== trip13.L Pachytene checkpoint protein 2 homolog, Xenopus laevis ==

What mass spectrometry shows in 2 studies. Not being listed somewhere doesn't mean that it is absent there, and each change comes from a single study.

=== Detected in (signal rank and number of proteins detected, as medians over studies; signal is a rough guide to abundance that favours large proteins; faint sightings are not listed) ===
  oocytes — #2000 of 5100 (1 study)

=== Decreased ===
  dexamethasone (48 h) vs not induced, in Xenopus laevis A6-MCI kidney epithelial cells (inducible Multicilin): 1.9-fold (n=3)
  dexamethasone (72 h) vs not induced, in Xenopus laevis A6-MCI kidney epithelial cells (inducible Multicilin): 2.4-fold (n=3)